## Caenorhabditis elegans ugt-23 UDP-glucuronosyltransferase [Q93242]

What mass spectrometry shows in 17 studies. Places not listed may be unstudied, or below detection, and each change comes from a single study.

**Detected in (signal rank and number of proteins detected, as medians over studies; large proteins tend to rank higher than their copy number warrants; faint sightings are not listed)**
• intestine [#340 of 2100 (1 study)]
• whole body [#1400 of 5100 (4 studies, 1300 to 2800)]
• whole animal [#1700 of 5500 (2 studies, 1600 to 1800)]
• dauer larva [#1300 of 3100 (1 study)]
• young adult [#1700 of 5200 (2 studies, 1700 to 1800)]
• larva [#1500 of 3300 (1 study)]
• whole organism [#1900 of 4500 (5 studies, 1000 to 2400)]

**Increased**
• daf-2(e1370) vs wild type, both at day 15 of adulthood — whole adult C. elegans worms — 1.9x (n=4)

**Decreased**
• UV-B (60 mJ/cm2, 6 h) vs mock treatment — whole L1 larvae of Caenorhabditis elegans (wild type N2) — 1.9x (n=5)
• UV-B (60 mJ/cm2, 6 h) vs mock treatment — whole L1 larvae of Caenorhabditis elegans lin-52(n771) mutants — 2.2x (n=5)
• day 6 vs day 0, wild type — insoluble protein aggregates from Caenorhabditis elegans — 1.5x (n=3)
• day 15 vs day 1 of adulthood, wild type — whole adult C. elegans worms — 2x (n=4)
• adult day 12 vs adult day 2, both control RNAi — whole adult Caenorhabditis elegans worms fed E. coli HT115 — 2.2x (n=5)
• 200 µg/mL silica nanoparticles vs water mock control — whole 4-day-old adult Caenorhabditis elegans EG1285 unc-47p::GFP GABAergic reporter worms — 1.9x (n=6)

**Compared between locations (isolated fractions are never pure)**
• gonad vs intestine, single-worm tissue — Caenorhabditis elegans — 31x lower (n=6)
• gonad vs intestine, tissue pooled from five worms — Caenorhabditis elegans — 58x lower (n=4)
• gonad vs intestine — Caenorhabditis elegans — quantified only in intestine (n=3)